# Mgl2 (Macrophage galactose N-acetyl-galactosamine specific lectin 2), Mus musculus [A9XX86]

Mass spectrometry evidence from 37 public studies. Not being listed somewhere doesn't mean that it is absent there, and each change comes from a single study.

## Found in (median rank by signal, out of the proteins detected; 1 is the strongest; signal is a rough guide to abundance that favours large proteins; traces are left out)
• back skin dermis: #79 of 1900 (1 study)
• ear dermis: #240 of 2000 (1 study)
• dorsal root ganglion macrophages: #250 of 1900 (1 study)
• BV-2 cells: #590 of 2400 (2 studies, 340 to 840)
• gonadal white adipose tissue: #400 of 1000 (1 study)
• Hoxb8 progenitor cells: #1000 of 4800 (1 study)
• blood myeloid cells: #1200 of 6000 (1 study)
• Hoxb8-derived neutrophils: #1100 of 3900 (1 study)
• subcutaneous white adipose tissue: #1500 of 6100 (1 study)
• thoracic aorta: #2500 of 7900 (1 study)
• pancreas: #2600 of 7900 (1 study)
• AML cells: #2200 of 5600 (1 study)
• skin: #2400 of 5400 (2 studies, 1600 to 3100)
• gonadal adipose tissue: #2600 of 6400 (1 study)
• peritoneal exudate cells: #2400 of 4700 (1 study)
• synovial fluid cells: #2100 of 3100 (1 study)
• aorta: #2600 of 4600 (2 studies, 2300 to 2900)
• lung: #3400 of 6600 (6 studies, 1800 to 4300)
• lineage-negative bone marrow cells: #2700 of 4000 (1 study)
• lung neutrophils: #2800 of 4200 (1 study)
• blood progenitor cells: #4000 of 8300 (1 study)
• adipose tissue: #3600 of 6500 (1 study)
• bone marrow inflammatory monocytes: #3700 of 6700 (1 study)
• bone marrow: #4000 of 7600 (2 studies, 2600 to 5500)
• kidney: #4300 of 6600 (1 study)
• thymus: #4900 of 8000 (1 study)
• stomach: #5000 of 7100 (1 study)
• gonadal white adipocytes: #5100 of 7600 (1 study)

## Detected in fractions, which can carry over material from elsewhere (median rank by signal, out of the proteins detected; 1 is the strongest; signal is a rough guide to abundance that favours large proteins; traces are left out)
• bone marrow-derived dendritic cells, phagosomes: #89 of 2300 (1 study)

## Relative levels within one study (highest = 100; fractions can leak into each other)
• subcutaneous white adipose tissue 100, lung 73, gonadal adipose tissue 47, bone marrow 43, down to large intestine 17

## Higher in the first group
• high-fat diet vs normal chow diet — aorta arch of adult male Ldlr-/- mice — 4.1-fold (n=5)
• unilateral ureteral obstruction vs sham operation — kidney of adult mice — quantified only in UUO (n=5)
• liver-specific Uox knockout vs control — kidney of mice with hepatocyte-specific Uox deletion and control mice — 2.9-fold (n=6)
• Slc6a6 (TauT) knockout vs wild type — Lin-negative leukemia stem cells sorted from spleens of leukemic mice — 4.5-fold (n=5)
• bleomycin-induced fibrosis at day 28 vs healthy day 0 — lung tissue of mice — 1.8-fold (n=4)
• bleomycin vs saline, in Vcan heterozygous mice — lung tissue of mice — 4.2-fold (n=3)
• old vs young — back skin of mice — 1.6-fold (n=4)
• smooth muscle-specific LRP1 knockout vs wild type — superior mesenteric artery of 14-week-old mice — quantified only in LRP1 knockout (n=4)

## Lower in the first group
• GATA-2 -77 enhancer mutant vs wild type — FACS-sorted blood progenitor cells from mice — 7.1-fold (n=3)
• old (24 months) vs young (3 months) — whole lung of C57BL/6 mice — quantified only in young (n=4)

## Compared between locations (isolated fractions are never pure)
• kidney vs liver, ZT4 — Mus musculus nuclear extract — quantified only in Kidney ZT4 (n=3)
• lung vs liver, ZT7 — Mus musculus nuclear extract — quantified only in Lung ZT7 (n=3)
• lung vs liver, ZT10 — Mus musculus nuclear extract — quantified only in Lung ZT10 (n=3)